Cpr64Ac – Cuticular protein 64Ac, Drosophila melanogaster

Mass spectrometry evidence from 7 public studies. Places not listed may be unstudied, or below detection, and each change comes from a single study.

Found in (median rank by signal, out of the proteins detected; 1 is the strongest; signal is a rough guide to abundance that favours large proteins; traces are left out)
- head	#600 of 5300 (3 studies, 180 to 1300)
- female reproductive tract	#350 of 1700 (1 study)
- flight muscle	#460 of 2200 (1 study)
- whole body	#1700 of 4900 (2 studies, 1000 to 2500)
- prepupa	#2800 of 6900 (1 study)